Sus scrofa XP_020954121.1 (chloride intracellular channel protein 1)

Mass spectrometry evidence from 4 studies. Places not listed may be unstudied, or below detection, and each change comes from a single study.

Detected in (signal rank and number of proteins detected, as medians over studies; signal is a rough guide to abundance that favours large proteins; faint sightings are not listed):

* muscle satellite cells	no. 86 of 2700 (1 study)
* heart	no. 370 of 1700 (1 study)
* skeletal muscle	no. 470 of 1800 (2 studies, 400 to 540)
* maxillary alveolar bone	no. 290 of 430 (1 study)
* skeletal muscle (thigh)	no. 680 of 1700 (1 study)
* skeletal muscle (upper arm)	no. 670 of 1600 (1 study)

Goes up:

* DMD exon 52 deletion vs wild type, younger than 1 week [skeletal muscle of domestic pigs]: 2.1x (n=4)

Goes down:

* differentiated vs proliferating, DMD [satellite cells isolated from skeletal muscle of 3-day-old pigs and expanded in culture]: 1.8x (n=4)